ALG5 – Dolichyl-phosphate beta-glucosyltransferase, Homo sapiens [Q9Y673] (entries 1 to 235 of 705)

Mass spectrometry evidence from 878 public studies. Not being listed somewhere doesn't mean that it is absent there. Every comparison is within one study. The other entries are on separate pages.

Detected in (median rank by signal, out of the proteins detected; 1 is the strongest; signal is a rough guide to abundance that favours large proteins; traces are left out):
exocrine pancreas | #630 of 5800 (2 studies, 620 to 630)
Flp-In T-REx 293 cells | #850 of 8300 (1 study)
SW1463 cells | #900 of 8600 (1 study)
pancreas | #700 of 3600 (6 studies, 410 to 3100)
MKN45 cells | #640 of 2400 (1 study)
pelvis bone marrow | #960 of 5500 (1 study)
exocrine pancreas parenchyma | #1000 of 5900 (1 study)
blastocyst | #1000 of 5800 (1 study)
2-cell embryo | #1100 of 6100 (1 study)
Huh7 cells (Homo sapiens with Severe acute respiratory syndrome coronavirus 2) | #1200 of 7600 (1 study)
NUGC-4 cells | #680 of 2300 (1 study)
OE19 cells | #830 of 3200 (1 study)
retinal pigment epithelium | #1200 of 7100 (1 study)
bile duct | #1000 of 4600 (1 study)
N/TERT-1 keratinocytes | #1300 of 6900 (1 study)
OV231 cells | #1300 of 7200 (1 study)
hepatic stellate cells | #1300 of 6400 (1 study)
JJN-3 cells | #1500 of 8400 (1 study)
CD4+ T cells | #1500 of 7700 (2 studies, 760 to 2100)
primary hepatocytes | #1200 of 5400 (2 studies, 1100 to 1400)
adrenal gland | #1400 of 6900 (2 studies, 720 to 2100)
blood outgrowth endothelial cells | #1500 of 8300 (1 study)
vertebra bone marrow | #1300 of 5400 (1 study)
SNU-C5 cells (Homo sapiens with Escherichia coli) | #1700 of 9100 (1 study)
NCI-H660 cells | #1700 of 9500 (1 study)
KM12SM cells | #1400 of 6700 (1 study)
RPMI-8226 cells | #1400 of 6200 (2 studies)
pericytes | #1500 of 6500 (1 study)
pancreatic islets | #1400 of 5800 (2 studies, 1200 to 1600)
OMM2.3 cells | #1000 of 3300 (1 study)
KM12C cells | #1500 of 6800 (1 study)
fibroblasts (Homo sapiens with Human betaherpesvirus 5) | #1500 of 6900 (1 study)
HPAC cells | #1400 of 6100 (1 study)
differentiated neural progenitor cells | #1400 of 5900 (1 study)
SNU-C5 cells | #1700 of 8000 (1 study)
Ramos cells | #1500 of 6600 (3 studies, 1000 to 2200)
bladder cancer cell lines | #1300 of 4900 (1 study)
LS174T cells | #1500 of 6000 (1 study)
liver endothelial cells | #1800 of 8400 (1 study)
CD8+ CAR-T cells | #1500 of 6400 (1 study)
293T cells | #1700 of 7600 (1 study)
BJ fibroblasts | #970 of 2500 (1 study)
aortic endothelial cells | #1800 of 8600 (1 study)
OMM2.5 cells | #1100 of 3400 (1 study)
proximal tubular epithelial cells | #1600 of 6400 (1 study)
AGS cells | #1400 of 5300 (3 studies, 1300 to 2800)
intestinal organoid monolayers (Homo sapiens with microbial community) | #1600 of 6300 (1 study)
cholangiocytes | #1700 of 7500 (1 study)
cultured cancer cells | #1800 of 8300 (1 study)
293T cells (Homo sapiens with Severe acute respiratory syndrome coronavirus 2) | #1700 of 7600 (1 study)
breast cell lines | #970 of 2300 (1 study)
HT-29 cells | #1700 of 7500 (5 studies, 1000 to 3600)
MOLM-13 cells | #1600 of 5800 (3 studies, 940 to 2300)
olfactory mucosa | #1200 of 3300 (1 study)
germinal vesicle oocytes | #1600 of 6000 (1 study)
NCI-H929 cells | #1900 of 8500 (1 study)
liver metastasis | #1700 of 7000 (1 study)
articular chondrocytes | #1800 of 7200 (1 study)
patient-derived tumoroids | #1700 of 6600 (1 study)
KM12L4a cells | #1600 of 5600 (1 study)
SW480 cells | #1700 of 6700 (8 studies, middle half 1600 to 2200)
blood | #1200 of 3400 (1 study)
MFM223 and MDA-MB-231 cells | #1700 of 6900 (1 study)
RC-K8 cells | #1900 of 7800 (1 study)
iPSC-derived cortical neurons | #1400 of 4600 (1 study)
Calu-3 cells | #1800 of 7400 (2 studies, 1500 to 2100)
cardiac endothelial cells | #1900 of 8400 (1 study)
iPSC-derived endothelial cells | #1700 of 6700 (1 study)
JHOC-5 cells | #1800 of 6900 (2 studies, 1700 to 1900)
bone marrow mesenchymal stromal cells | #1500 of 4800 (2 studies, 1200 to 1800)
THP-1 macrophages (Homo sapiens with Vaccinia virus) | #1900 of 7200 (1 study)
BE(2)-C cells | #1600 of 5400 (2 studies, 1600 to 1700)
CuFi-5 cells | #1300 of 3700 (1 study)
low-grade serous ovarian carcinoma cell lines | #1600 of 5500 (1 study)
brain endothelial cells | #2000 of 8500 (1 study)
fibroblasts (Homo sapiens with human cytomegalovirus) | #1800 of 6600 (1 study)
TT cells | #2000 of 8100 (1 study)
A673 cells | #1800 of 5900 (2 studies, 790 to 2700)
hepatocytes | #1400 of 3500 (7 studies, 970 to 2100)
HMy2.C1R cells | #2000 of 7700 (1 study)
kidney endothelial cells | #2100 of 8500 (1 study)
Calu-3 cells (Homo sapiens with Severe acute respiratory syndrome coronavirus 2) | #2000 of 7400 (4 studies, 1600 to 2700)
transplanted colon organoids | #1600 of 4700 (1 study)
placenta barrier model | #1900 of 7000 (1 study)
dermal fibroblasts | #1700 of 5300 (10 studies, middle half 1400 to 1900)
lung endothelial cells | #2100 of 8500 (1 study)
Merkel cell carcinoma xenograft tumor (Homo sapiens with Mus musculus) | #2400 of 11000 (1 study)
colorectal tumor | #1800 of 6100 (3 studies, 1800 to 2100)
Hs 578T cells | #1800 of 5800 (1 study)
bone marrow plasma cells | #1600 of 4900 (2 studies, 1000 to 2200)
colorectal cancer organoids | #1800 of 6200 (3 studies, 1500 to 1900)
SU.86.86 cells | #2100 of 7900 (1 study)
pericytes (Homo sapiens with Human immunodeficiency virus 1 with Severe acute respiratory syndrome coronavirus 2) | #1900 of 6500 (1 study)
CD4+ CAR-T cells | #1700 of 5100 (1 study)
Huh7 cells (Homo sapiens with SARS coronavirus) | #1900 of 6500 (1 study)
liver | #1600 of 4800 (17 studies, middle half 1500 to 2100)
LX-2 cells | #2000 of 7300 (2 studies, 1400 to 2700)
HLE-B3 cells | #1600 of 4600 (1 study)
HEL cells | #1800 of 5500 (1 study)
pericytes (Homo sapiens with Severe acute respiratory syndrome coronavirus 2) | #1900 of 6500 (1 study)
D283 Med cells | #2300 of 9600 (1 study)
valve interstitial cells | #2100 of 7600 (1 study)
NCM460 cells | #880 of 1300 (1 study)
QBI-293 cells | #2000 of 7000 (1 study)
intermediate monocytes | #1600 of 4100 (1 study)
MCF10A cells | #1900 of 6000 (8 studies, middle half 1500 to 2100)
BEAS-2B cells | #1700 of 5100 (2 studies, 1300 to 2200)
glioblastoma stem cells | #1200 of 2500 (1 study)
T-REx-293 cells | #2100 of 7100 (2 studies, 2000 to 2100)
hepatocyte spheroids | #1400 of 3200 (3 studies, 1300 to 2000)
skull | #1800 of 5100 (1 study)
Caco-2 cells | #1800 of 5200 (5 studies, 1200 to 3600)
lung tumor | #1900 of 5700 (4 studies, 1400 to 3100)
synovial membrane | #2100 of 7000 (1 study)
Capan-2 cells | #1700 of 4900 (1 study)
HaCaT cells | #2100 of 7100 (4 studies, 1700 to 4400)
DLD-1 cells | #2000 of 6600 (5 studies, 1300 to 2300)
ES-2 cells | #1700 of 4800 (1 study)
PEO1 cells | #2000 of 6300 (1 study)
prostate cancer organoids | #2100 of 7100 (1 study)
placental villi | #1400 of 3200 (1 study)
1BR3-hTERT cells | #2200 of 7400 (1 study)
liver spheroids | #1600 of 3700 (2 studies, 1000 to 2100)
monocyte-derived macrophages | #1900 of 5700 (7 studies, 1500 to 2800)
KMS-34 cells | #1700 of 4700 (1 study)
LS180 cells | #2700 of 11000 (1 study)
prostate cancer cells | #2300 of 8400 (2 studies, 2300 to 2400)
SK-OV-3 cells | #1800 of 4900 (1 study)
fibroblasts | #2000 of 5700 (6 studies, 1600 to 3500)
placental villi (Homo sapiens with Zika virus) | #1500 of 3200 (1 study)
LP-1 cells | #2400 of 8100 (1 study)
HGEK-16 gingival keratinocytes | #1500 of 3100 (1 study)
hTERT RPE-1 cells | #2300 of 7800 (2 studies, 1900 to 2700)
T24 cells | #2300 of 7700 (2 studies, 2200 to 2500)
MEG-01 cells | #2300 of 7300 (2 studies, 1600 to 2900)
VL-17A cells | #2100 of 6100 (1 study)
granulosa cells | #1900 of 5200 (2 studies, 1400 to 2400)
cancer-associated fibroblasts | #2200 of 6700 (2 studies, 1600 to 2700)
cultured adipocytes | #2100 of 6000 (1 study)
HPAF-II cells | #1900 of 4900 (1 study)
myospheres | #1300 of 2500 (1 study)
HEK293A cells | #1800 of 4400 (1 study)
adipocytes | #1600 of 3700 (2 studies, 1400 to 1900)
HGEK-16 gingival keratinocytes (Homo sapiens with Aggregatibacter aphrophilus) | #1500 of 3300 (1 study)
HGEK-16 gingival keratinocytes (Homo sapiens with Aggregatibacter actinomycetemcomitans) | #1500 of 3300 (1 study)
Caco-2 cells (Homo sapiens with Severe acute respiratory syndrome coronavirus 2) | #1900 of 5200 (3 studies, 1700 to 3000)
MRC-5 cells | #1800 of 4700 (2 studies, 1600 to 2100)
THP-1 macrophages | #1900 of 4900 (7 studies, 1500 to 2700)
skin | #1900 of 5100 (2 studies, 710 to 3100)
colon goblet cells | #2200 of 6800 (1 study)
kidney tubular epithelial cells | #2600 of 9200 (1 study)
PL-21 cells | #2000 of 5700 (1 study)
cardiac fibroblasts | #1700 of 3900 (1 study)
MRC-5 cells (Homo sapiens with Simian adenovirus Y25 with Severe acute respiratory syndrome coronavirus 2) | #2100 of 5900 (1 study)
sperm | #1900 of 5000 (4 studies, 1300 to 2600)
microglia | #2300 of 7200 (1 study)
cardiac organoids | #1900 of 5100 (2 studies, 1400 to 2500)
pancreatic cancer cell lines | #1600 of 3500 (1 study)
KURAMOCHI cells | #1900 of 5100 (1 study)
skeletal muscle myotubes | #1600 of 3400 (2 studies, 1500 to 1700)
CA1 region of hippocampus | #2000 of 5300 (1 study)
ML-2 cells | #2100 of 5800 (1 study)
A2780 cells | #2200 of 6300 (2 studies, 1800 to 2600)
H441 cells | #2400 of 7700 (2 studies, 2200 to 2600)
vertebra | #2100 of 5700 (1 study)
HGEK-16 gingival keratinocytes (Homo sapiens with Aggregatibacter aphrophilus with Aggregatibacter actinomycetemcomitans) | #1600 of 3300 (1 study)
endothelial colony forming cells | #2500 of 8300 (1 study)
OVCAR-3 cells | #2600 of 8700 (2 studies, 2400 to 2800)
C-28/I2 cells | #1700 of 3800 (1 study)
intrahepatic cholangiocarcinoma cell lines | #1400 of 2700 (1 study)
limbal epithelial stem cells | #1800 of 4100 (1 study)
thoracic aorta | #2300 of 6800 (1 study)
synovial fibroblasts | #2200 of 6000 (1 study)
MCF-7 cells | #2200 of 6100 (22 studies, middle half 1700 to 2700)
iPSC-derived astrocytes | #2300 of 6800 (4 studies, 1300 to 3200)
iPSC-derived midbrain dopaminergic neurons | #2300 of 6800 (2 studies, 2000 to 2600)
Huh7 cells (Homo sapiens with MERS coronavirus) | #2300 of 6900 (1 study)
hippocampus | #2100 of 5300 (1 study)
HSC-6 cells | #1600 of 3200 (1 study)
NB1 cells | #2600 of 8300 (2 studies, 1900 to 3300)
HFFF2 cells | #2300 of 6700 (1 study)
rectal cancer | #1800 of 4000 (1 study)
Ishikawa cells | #2100 of 5400 (2 studies, 1800 to 2400)
Huh7 cells | #2400 of 7400 (9 studies, middle half 1400 to 2700)
iPSC-derived neural cells | #2600 of 8300 (1 study)
umbilical vein endothelial cells | #2200 of 5900 (3 studies, 1900 to 3100)
gingival fibroblasts (Homo sapiens with Human alphaherpesvirus 1) | #2100 of 5200 (1 study)
HFFF2 cells (Homo sapiens with Human betaherpesvirus 5) | #2400 of 6800 (1 study)
SUM159PT cells | #2100 of 5600 (5 studies, 1000 to 4000)
PSN1 cells | #2700 of 8900 (1 study)
IGROV1 cells | #2100 of 5200 (1 study)
mature monocyte-derived dendritic cells | #1800 of 3800 (1 study)
HepG2 cells | #2300 of 6200 (19 studies, middle half 2000 to 2800)
SK-MEL-147 cells | #2600 of 8000 (1 study)
gastric cancer cell lines | #2500 of 7500 (1 study)
prostate tumor orthograft (Homo sapiens with Mus musculus) | #1600 of 3000 (1 study)
colon organoids | #2500 of 7500 (1 study)
CD8+ T cell clones | #1500 of 2800 (1 study)
CaOV3 cells | #2100 of 5000 (1 study)
skin organoid epidermis | #2400 of 7100 (1 study)
HBLAK cells | #1400 of 2400 (1 study)
HSMM-C3 cells | #1900 of 4100 (1 study)
AMO-1 cells | #1800 of 3900 (2 studies)
neural stem cells | #2700 of 8400 (2 studies, 2300 to 3000)
platelets | #1700 of 3500 (3 studies, 1100 to 2100)
PLB-985 cells | #2200 of 5900 (1 study)
HEK293 cells | #2400 of 6800 (36 studies, middle half 2000 to 3100)
ARPE-19 cells | #2400 of 6600 (2 studies, 2100 to 2600)
HaCaT cells (Homo sapiens with Human alphaherpesvirus 1) | #2200 of 5800 (1 study)
NIH:OVCAR-3 cells | #2100 of 4900 (1 study)
EGI-1 cells | #2200 of 5800 (1 study)
keratinocytes | #1900 of 4100 (4 studies, 1700 to 2000)
dermal microvascular endothelial cells | #2400 of 6700 (2 studies, 1900 to 3000)
A375R cells | #2200 of 5600 (1 study)
iPSC-derived macrophages | #2200 of 5300 (3 studies, 1800 to 2600)
leukemic stem/progenitor cells | #2600 of 7800 (1 study)
NALM-6 cells | #2700 of 8100 (1 study)
cultured breast cell line | #2500 of 6900 (1 study)
OPM-2 cells | #2700 of 8100 (1 study)
glioma stem cells | #2500 of 7000 (3 studies, 2000 to 2800)
SK-MEL-28 cells | #3100 of 11000 (1 study)
bone marrow mesenchymal stem cells | #2200 of 5500 (2 studies, 2000 to 2500)
OVSAHO cells | #2100 of 5000 (1 study)
BT-20 cells | #2300 of 6000 (2 studies, 2000 to 2600)
neural progenitor cells | #2600 of 7500 (2 studies, 1800 to 3500)
HEK293 Flp-In cells | #2800 of 8400 (1 study)
PC-3 cells | #2500 of 6900 (7 studies, 1700 to 4000)
WM-266-4 cells | #1500 of 2500 (1 study)
AML cells | #2300 of 5800 (4 studies, 1700 to 4000)
liver sinusoidal endothelial cells | #2500 of 6800 (1 study)
jejunal enteroids | #2500 of 6700 (1 study)
DU145 cells | #2400 of 6200 (2 studies, 2300 to 2600)
pleura | #2300 of 5500 (1 study)
22Rv1 cells | #2300 of 5600 (6 studies, 1300 to 3100)
A549 cells (Homo sapiens with Influenza A virus) | #2600 of 7100 (4 studies, 2300 to 2900)